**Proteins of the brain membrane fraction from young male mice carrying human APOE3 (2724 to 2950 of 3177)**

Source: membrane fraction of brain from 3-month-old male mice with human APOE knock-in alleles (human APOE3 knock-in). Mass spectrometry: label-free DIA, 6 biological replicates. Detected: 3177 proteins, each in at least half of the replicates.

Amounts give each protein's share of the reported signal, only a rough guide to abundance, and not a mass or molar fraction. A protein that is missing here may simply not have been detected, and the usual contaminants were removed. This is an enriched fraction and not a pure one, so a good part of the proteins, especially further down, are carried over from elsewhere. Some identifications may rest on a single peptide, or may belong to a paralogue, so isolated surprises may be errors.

2724. Bclaf1 (Bcl-2-associated transcription factor 1) [19 ppm, found in 3 of 6]
2725. Cmip (C-Maf-inducing protein) [19 ppm, found in 3 of 6]
2726. Rundc3a (RUN domain-containing protein 3A) [19 ppm]
2727. Mobp (Myelin-associated oligodendrocyte basic protein) [19 ppm]
2728. Nudt3 (Diphosphoinositol polyphosphate phosphohydrolase 1) [19 ppm]
2729. Fdps (Farnesyl pyrophosphate synthase) [19 ppm]
2730. Sf3a2 (Splicing factor 3A subunit 2) [19 ppm]
2731. Cryz (Quinone oxidoreductase) [19 ppm, found in 3 of 6]
2732. Map3k4 (Mitogen-activated protein kinase kinase kinase 4) [19 ppm]
2733. Cpne2 (Copine-2) [19 ppm, found in 3 of 6]
2734. Asph (Aspartyl/asparaginyl beta-hydroxylase) [19 ppm]
2735. Metap2 (Methionine aminopeptidase 2) [19 ppm, found in 3 of 6]
2736. Ppif (Peptidyl-prolyl cis-trans isomerase F, mitochondrial) [19 ppm, found in 3 of 6]
2737. Zfyve1 (Zinc finger FYVE domain-containing protein 1) [19 ppm]
2738. Tmcc2 (Transmembrane and coiled-coil domains protein 2) [19 ppm]
2739. Atl3 (Atlastin-3) [18 ppm]
2740. Cfap36 (Cilia- and flagella-associated protein 36) [18 ppm, found in 3 of 6]
2741. Prune2 (Protein prune homolog 2) [18 ppm]
2742. Srp14 (Signal recognition particle 14 kDa protein) [18 ppm, found in 3 of 6]
2743. Cpsf2 (Cleavage and polyadenylation specificity factor subunit 2) [18 ppm, found in 3 of 6]
2744. Anp32e (Acidic leucine-rich nuclear phosphoprotein 32 family member E) [18 ppm, found in 3 of 6]
2745. Dnajb1 (DnaJ homolog subfamily B member 1) [18 ppm, found in 3 of 6]
2746. Sv2c (Synaptic vesicle glycoprotein 2C) [18 ppm, found in 3 of 6]
2747. Cacna1b (Voltage-dependent N-type calcium channel subunit alpha-1B) [18 ppm, found in 3 of 6]
2748. Lama2 (Laminin subunit alpha-2) [18 ppm, found in 3 of 6]
2749. Abcf1 (ATP-binding cassette sub-family F member 1) [18 ppm, found in 3 of 6]
2750. Ssr3 (Translocon-associated protein subunit gamma) [18 ppm, found in 5 of 6]
2751. Fam131b (Protein FAM131B) [18 ppm]
2752. Fsd1l (FSD1-like protein) [18 ppm]
2753. Nubpl (Iron-sulfur cluster transfer protein NUBPL) [18 ppm, found in 3 of 6]
2754. Lpp (Lipoma-preferred partner homolog) [18 ppm, found in 3 of 6]
2755. Uchl3 (Ubiquitin carboxyl-terminal hydrolase isozyme L3) [18 ppm, found in 3 of 6]
2756. Wdfy3 (WD repeat and FYVE domain-containing protein 3) [18 ppm]
2757. Olfm3 (Noelin-3) [18 ppm, found in 3 of 6]
2758. Gpsm1 (G-protein-signaling modulator 1) [18 ppm, found in 3 of 6]
2759. Rell2 (RELT-like protein 2) [18 ppm, found in 4 of 6]
2760. Ccdc88a (Girdin) [18 ppm]
2761. Ppp6r3 (Serine/threonine-protein phosphatase 6 regulatory subunit 3) [18 ppm]
2762. Adk (Adenosine kinase) [18 ppm]
2763. Kcnip4 (Kv channel-interacting protein 4) [18 ppm, found in 3 of 6]
2764. Sec61a1 (Protein transport protein Sec61 subunit alpha isoform 1) [18 ppm, found in 5 of 6]
2765. Msrb2 (Methionine-R-sulfoxide reductase B2, mitochondrial) [18 ppm, found in 3 of 6]
2766. Ppm1e (Protein phosphatase 1E) [18 ppm]
2767. Acan (Aggrecan core protein) [18 ppm, found in 3 of 6]
2768. Dnajc3 (DnaJ homolog subfamily C member 3) [17 ppm, found in 3 of 6]
2769. Tnks1bp1 (182 kDa tankyrase-1-binding protein) [17 ppm, found in 3 of 6]
2770. Ccar1 (Cell division cycle and apoptosis regulator protein 1) [17 ppm, found in 3 of 6]
2771. Gltp (Glycolipid transfer protein) [17 ppm, found in 3 of 6]
2772. Uba5 (Ubiquitin-like modifier-activating enzyme 5) [17 ppm]
2773. Tpr (Nucleoprotein TPR) [17 ppm]
2774. Ubtf (Nucleolar transcription factor 1) [17 ppm, found in 3 of 6]
2775. Yes1 (Tyrosine-protein kinase Yes) [17 ppm]
2776. Adgrl2 (Adhesion G protein-coupled receptor L2) [17 ppm, found in 3 of 6]
2777. Mrs2 (Magnesium transporter MRS2 homolog, mitochondrial) [17 ppm, found in 5 of 6]
2778. Synrg (Synergin gamma) [17 ppm]
2779. Smarca4 (SWI/SNF-related matrix-associated actin-dependent regulator of chromatin subfamily A member 4) [17 ppm, found in 3 of 6]
2780. Timm9 (Mitochondrial import inner membrane translocase subunit Tim9) [17 ppm]
2781. Itgb2 (Integrin beta-2) [17 ppm, found in 3 of 6]
2782. Arfgap3 (ADP-ribosylation factor GTPase-activating protein 3) [17 ppm]
2783. Ubl3 (Ubiquitin-like protein 3) [17 ppm, found in 3 of 6]
2784. Igsf1 (Immunoglobulin superfamily member 1) [17 ppm, found in 3 of 6]
2785. Seh1l (Nucleoporin SEH1) [17 ppm, found in 3 of 6]
2786. Spag9 (C-Jun-amino-terminal kinase-interacting protein 4) [17 ppm]
2787. Ubac2 (Ubiquitin-associated domain-containing protein 2) [17 ppm, found in 3 of 6]
2788. Uchl4 (Ubiquitin carboxyl-terminal hydrolase isozyme L4) [17 ppm, found in 3 of 6]
2789. Mlycd (Malonyl-CoA decarboxylase, mitochondrial) [17 ppm]
2790. Hap1 (Huntingtin-associated protein 1) [17 ppm, found in 3 of 6]
2791. Eif2s2 (Eukaryotic translation initiation factor 2 subunit 2) [16 ppm]
2792. Tsc1 (Hamartin) [16 ppm]
2793. Rin1 (Ras and Rab interactor 1) [16 ppm, found in 3 of 6]
2794. Ecsit (Evolutionarily conserved signaling intermediate in Toll pathway, mitochondrial) [16 ppm]
2795. Gabra4 (Gamma-aminobutyric acid receptor subunit alpha-4) [16 ppm]
2796. Nxf1 (Nuclear RNA export factor 1) [16 ppm, found in 3 of 6]
2797. Iqgap2 (Ras GTPase-activating-like protein IQGAP2) [16 ppm, found in 3 of 6]
2798. Mcrip1 (Mapk-regulated corepressor-interacting protein 1) [16 ppm, found in 3 of 6]
2799. Q9CPS8 (Small membrane A-kinase anchor protein) [16 ppm]
2800. Tmem132a (Transmembrane protein 132A) [16 ppm]
2801. Ptcd3 (Small ribosomal subunit protein mS39) [16 ppm, found in 3 of 6]
2802. Acsl4 (Long-chain-fatty-acid--CoA ligase 4) [16 ppm, found in 3 of 6]
2803. Adar (Double-stranded RNA-specific adenosine deaminase) [16 ppm]
2804. Sacs (Sacsin) [16 ppm]
2805. Gabarapl1 (Gamma-aminobutyric acid receptor-associated protein-like 1) [16 ppm, found in 3 of 6]
2806. Phaf1 (Phagosome assembly factor 1) [16 ppm]
2807. Prmt8 (Protein arginine N-methyltransferase 8) [16 ppm, found in 3 of 6]
2808. Slc6a3 (Sodium-dependent dopamine transporter) [16 ppm, found in 3 of 6]
2809. Eif3k (Eukaryotic translation initiation factor 3 subunit K) [16 ppm, found in 3 of 6]
2810. Slc25a31 (ADP/ATP translocase 4) [16 ppm, found in 3 of 6]
2811. Pacs2 (Phosphofurin acidic cluster sorting protein 2) [16 ppm]
2812. Actr10 (Actin-related protein 10) [16 ppm, found in 3 of 6]
2813. Rcc2 (Protein RCC2) [16 ppm, found in 3 of 6]
2814. Pik3r4 (Phosphoinositide 3-kinase regulatory subunit 4) [16 ppm, found in 3 of 6]
2815. Sarm1 (NAD(+) hydrolase SARM1) [16 ppm, found in 3 of 6]
2816. Plscr3 (Phospholipid scramblase 3) [16 ppm, found in 3 of 6]
2817. Gsr (Glutathione reductase, mitochondrial) [16 ppm, found in 3 of 6]
2818. Fnta (Protein farnesyltransferase/geranylgeranyltransferase type-1 subunit alpha) [16 ppm]
2819. Cbr4 (3-oxoacyl-[acyl-carrier-protein] reductase) [16 ppm, found in 3 of 6]
2820. Dgkh (Diacylglycerol kinase eta) [15 ppm, found in 3 of 6]
2821. Slk (STE20-like serine/threonine-protein kinase) [15 ppm, found in 3 of 6]
2822. Smarcd1 (SWI/SNF-related matrix-associated actin-dependent regulator of chromatin subfamily D member 1) [15 ppm]
2823. Drg1 (Developmentally-regulated GTP-binding protein 1) [15 ppm, found in 3 of 6]
2824. Tbc1d17 (TBC1 domain family member 17) [15 ppm]
2825. Aimp2 (Aminoacyl tRNA synthase complex-interacting multifunctional protein 2) [15 ppm, found in 3 of 6]
2826. Mrpl46 (Large ribosomal subunit protein mL46) [15 ppm]
2827. Uqcc1 (Ubiquinol-cytochrome c reductase complex assembly factor 1) [15 ppm, found in 3 of 6]
2828. Atxn2 (Ataxin-2) [15 ppm, found in 3 of 6]
2829. Hdhd3 (Haloacid dehalogenase-like hydrolase domain-containing protein 3) [15 ppm, found in 3 of 6]
2830. Ccdc6 (Coiled-coil domain-containing protein 6) [15 ppm, found in 3 of 6]
2831. Nup98 (Nuclear pore complex protein Nup98-Nup96) [15 ppm, found in 3 of 6]
2832. Cnih4 (Protein cornichon homolog 4) [15 ppm, found in 3 of 6]
2833. Psmb7 (Proteasome subunit beta type-7) [15 ppm, found in 3 of 6]
2834. Lcp1 (Plastin-2) [15 ppm, found in 5 of 6]
2835. Rabep1 (Rab GTPase-binding effector protein 1) [15 ppm, found in 5 of 6]
2836. Nisch (Nischarin) [15 ppm, found in 3 of 6]
2837. Mrps31 (Small ribosomal subunit protein mS31) [15 ppm, found in 3 of 6]
2838. Tm9sf4 (Transmembrane 9 superfamily member 4) [15 ppm, found in 3 of 6]
2839. Mtres1 (Mitochondrial transcription rescue factor 1) [15 ppm, found in 3 of 6]
2840. Chn2 (Beta-chimaerin) [15 ppm, found in 3 of 6]
2841. Anp32b (Acidic leucine-rich nuclear phosphoprotein 32 family member B) [15 ppm, found in 3 of 6]
2842. Eefsec (Selenocysteine-specific elongation factor) [15 ppm]
2843. Appl2 (DCC-interacting protein 13-beta) [15 ppm]
2844. Arfip2 (Arfaptin-2) [15 ppm]
2845. Ddx42 (ATP-dependent RNA helicase DDX42) [15 ppm, found in 3 of 6]
2846. Prkag1 (5'-AMP-activated protein kinase subunit gamma-1) [15 ppm]
2847. Rpl22l1 (Ribosomal protein eL22-like 1) [15 ppm, found in 3 of 6]
2848. Shroom2 (Protein Shroom2) [15 ppm]
2849. Gpc6 (Glypican-6) [15 ppm, found in 3 of 6]
2850. Marcksl1 (MARCKS-related protein) [15 ppm, found in 3 of 6]
2851. Bmpr2 (Bone morphogenetic protein receptor type-2) [14 ppm, found in 3 of 6]
2852. Adprh (ADP-ribosylhydrolase ARH1) [14 ppm]
2853. Rims4 (Regulating synaptic membrane exocytosis protein 4) [14 ppm, found in 3 of 6]
2854. Arhgap5 (Rho GTPase-activating protein 5) [14 ppm, found in 3 of 6]
2855. Rabl6 (Rab-like protein 6) [14 ppm, found in 3 of 6]
2856. Asap2 (Arf-GAP with SH3 domain, ANK repeat and PH domain-containing protein 2) [14 ppm, found in 3 of 6]
2857. Agfg2 (Arf-GAP domain and FG repeat-containing protein 2) [14 ppm, found in 3 of 6]
2858. Fmr1 (Fragile X messenger ribonucleoprotein 1) [14 ppm, found in 3 of 6]
2859. Sdc4 (Syndecan-4) [14 ppm, found in 3 of 6]
2860. Lgalsl (Galectin-related protein) [14 ppm, found in 3 of 6]
2861. Ipo4 (Importin-4) [14 ppm]
2862. Arc (Activity-regulated cytoskeleton-associated protein) [14 ppm, found in 3 of 6]
2863. Pacsin3 (Protein kinase C and casein kinase II substrate protein 3) [14 ppm, found in 3 of 6]
2864. Nit1 (Deaminated glutathione amidase) [14 ppm, found in 3 of 6]
2865. Hax1 (HCLS1-associated protein X-1) [14 ppm]
2866. Ufl1 (E3 UFM1-protein ligase 1) [14 ppm, found in 3 of 6]
2867. Strip2 (Striatin-interacting proteins 2) [14 ppm, found in 3 of 6]
2868. Map2k7 (Dual specificity mitogen-activated protein kinase kinase 7) [14 ppm]
2869. Scrn3 (Secernin-3) [14 ppm, found in 3 of 6]
2870. Mrpl28 (Large ribosomal subunit protein bL28m) [14 ppm]
2871. Cyp2d11 (Cytochrome P450 2D11) [14 ppm, found in 3 of 6]
2872. Stx2 (Syntaxin-2) [14 ppm, found in 3 of 6]
2873. Kifap3 (Kinesin-associated protein 3) [14 ppm]
2874. Snx18 (Sorting nexin-18) [14 ppm, found in 3 of 6]
2875. Txn2 (Thioredoxin, mitochondrial) [14 ppm, found in 3 of 6]
2876. Snf8 (Vacuolar-sorting protein SNF8) [14 ppm, found in 3 of 6]
2877. Degs1 (Sphingolipid delta(4)-desaturase DES1) [14 ppm, found in 3 of 6]
2878. Pex5 (Peroxisomal targeting signal 1 receptor) [14 ppm, found in 3 of 6]
2879. Mms19 (MMS19 nucleotide excision repair protein homolog) [14 ppm, found in 3 of 6]
2880. Pdpr (Pyruvate dehydrogenase phosphatase regulatory subunit, mitochondrial) [14 ppm, found in 3 of 6]
2881. Camkk2 (Calcium/calmodulin-dependent protein kinase kinase 2) [14 ppm, found in 3 of 6]
2882. Poldip3 (Polymerase delta-interacting protein 3) [13 ppm, found in 3 of 6]
2883. Mrpl15 (Large ribosomal subunit protein uL15m) [13 ppm, found in 3 of 6]
2884. Slc35f1 (Solute carrier family 35 member F1) [13 ppm, found in 3 of 6]
2885. Coq8a (Atypical kinase COQ8A, mitochondrial) [13 ppm, found in 3 of 6]
2886. Atrn (Attractin) [13 ppm]
2887. Pmm1 (Phosphomannomutase 1) [13 ppm, found in 3 of 6]
2888. Arpp19 (cAMP-regulated phosphoprotein 19) [13 ppm, found in 3 of 6]
2889. Tmsb4x (Thymosin beta-4) [13 ppm, found in 3 of 6]
2890. Prpf40a (Pre-mRNA-processing factor 40 homolog A) [13 ppm, found in 3 of 6]
2891. Uba2 (SUMO-activating enzyme subunit 2) [13 ppm, found in 3 of 6]
2892. Cox7a2l (Cytochrome c oxidase subunit 7A2-like, mitochondrial) [13 ppm, found in 3 of 6]
2893. Arsa (Arylsulfatase A) [13 ppm, found in 3 of 6]
2894. Atg2b (Autophagy-related protein 2 homolog B) [13 ppm]
2895. Hhatl (Protein-cysteine N-palmitoyltransferase HHAT-like protein) [13 ppm]
2896. Rasgrp2 (RAS guanyl-releasing protein 2) [13 ppm]
2897. Plekhb1 (Pleckstrin homology domain-containing family B member 1) [13 ppm, found in 3 of 6]
2898. Katnb1 (Katanin p80 WD40 repeat-containing subunit B1) [13 ppm, found in 3 of 6]
2899. Scarb2 (Lysosome membrane protein 2) [13 ppm, found in 3 of 6]
2900. Mtpap (Poly(A) RNA polymerase, mitochondrial) [13 ppm]
2901. Clip3 (CAP-Gly domain-containing linker protein 3) [13 ppm, found in 3 of 6]
2902. Snx5 (Sorting nexin-5) [13 ppm, found in 3 of 6]
2903. Coro6 (Coronin-6) [13 ppm, found in 3 of 6]
2904. Copz1 (Coatomer subunit zeta-1) [13 ppm, found in 3 of 6]
2905. Slc25a44 (Solute carrier family 25 member 44) [13 ppm, found in 3 of 6]
2906. Dmac1 (Distal membrane-arm assembly complex protein 1) [13 ppm, found in 3 of 6]
2907. Gjc2 (Gap junction gamma-2 protein) [13 ppm, found in 3 of 6]
2908. Carmil2 (Capping protein, Arp2/3 and myosin-I linker protein 2) [13 ppm, found in 3 of 6]
2909. Mfsd6 (Major facilitator superfamily domain-containing protein 6) [12 ppm, found in 3 of 6]
2910. Rragc (Ras-related GTP-binding protein C) [12 ppm, found in 3 of 6]
2911. Tstd3 (Thiosulfate sulfurtransferase/rhodanese-like domain-containing protein 3) [12 ppm, found in 3 of 6]
2912. Gprin3 (G protein-regulated inducer of neurite outgrowth 3) [12 ppm, found in 3 of 6]
2913. Fahd1 (Oxaloacetate tautomerase FAHD1, mitochondrial) [12 ppm, found in 3 of 6]
2914. Tbr1 (T-box brain protein 1) [12 ppm, found in 5 of 6]
2915. Chmp5 (Charged multivesicular body protein 5) [12 ppm, found in 3 of 6]
2916. Ccdc90b (Coiled-coil domain-containing protein 90B, mitochondrial) [12 ppm, found in 3 of 6]
2917. Vta1 (Vacuolar protein sorting-associated protein VTA1 homolog) [12 ppm, found in 3 of 6]
2918. Cnnm1 (Metal transporter CNNM1) [12 ppm, found in 3 of 6]
2919. Pnpla6 (Patatin-like phospholipase domain-containing protein 6) [12 ppm]
2920. Ppp2r2c (Serine/threonine-protein phosphatase 2A 55 kDa regulatory subunit B gamma isoform) [12 ppm, found in 3 of 6]
2921. Ptges3 (Prostaglandin E synthase 3) [12 ppm, found in 3 of 6]
2922. Mterf2 (Transcription termination factor 2, mitochondrial) [12 ppm]
2923. Myh3 (Myosin-3) [12 ppm, found in 3 of 6]
2924. Zzef1 (Zinc finger ZZ-type and EF-hand domain-containing protein 1) [12 ppm]
2925. Fam234b (Protein FAM234B) [12 ppm, found in 3 of 6]
2926. Isyna1 (Inositol-3-phosphate synthase 1) [12 ppm, found in 3 of 6]
2927. Pym1 (Partner of Y14 and mago) [12 ppm, found in 3 of 6]
2928. Tgm2 (Protein-glutamine gamma-glutamyltransferase 2) [12 ppm, found in 3 of 6]
2929. Uba6 (Ubiquitin-like modifier-activating enzyme 6) [12 ppm, found in 3 of 6]
2930. Bag4 (BAG family molecular chaperone regulator 4) [12 ppm]
2931. Arhgap35 (Rho GTPase-activating protein 35) [12 ppm, found in 3 of 6]
2932. Timmdc1 (Complex I assembly factor TIMMDC1, mitochondrial) [11 ppm]
2933. Ankh (Mineralization regulator ANKH) [11 ppm]
2934. Cars1 (Cysteine--tRNA ligase, cytoplasmic) [11 ppm, found in 3 of 6]
2935. Purg (Purine-rich element-binding protein gamma) [11 ppm, found in 3 of 6]
2936. Tbk1 (Serine/threonine-protein kinase TBK1) [11 ppm, found in 3 of 6]
2937. Atp5if1 (ATPase inhibitor, mitochondrial) [11 ppm, found in 3 of 6]
2938. Tcof1 (Treacle protein) [11 ppm]
2939. Abca7 (ATP-binding cassette sub-family A member 7) [11 ppm]
2940. Cldn10 (Claudin-10) [11 ppm, found in 3 of 6]
2941. Trappc4 (Trafficking protein particle complex subunit 4) [11 ppm, found in 3 of 6]
2942. Tbrg4 (FAST kinase domain-containing protein 4) [11 ppm, found in 3 of 6]
2943. Lrrc47 (Leucine-rich repeat-containing protein 47) [11 ppm, found in 3 of 6]
2944. Cbr2 (Carbonyl reductase [NADPH] 2) [11 ppm]
2945. Stmn3 (Stathmin-3) [11 ppm]
2946. Mast3 (Microtubule-associated serine/threonine-protein kinase 3) [11 ppm, found in 3 of 6]
2947. Tor1aip1 (Torsin-1A-interacting protein 1) [11 ppm, found in 3 of 6]
2948. Itga6 (Integrin alpha-6) [11 ppm, found in 3 of 6]
2949. Pcsk1n (ProSAAS) [11 ppm, found in 3 of 6]
2950. Cuta (Protein CutA) [11 ppm, found in 3 of 6]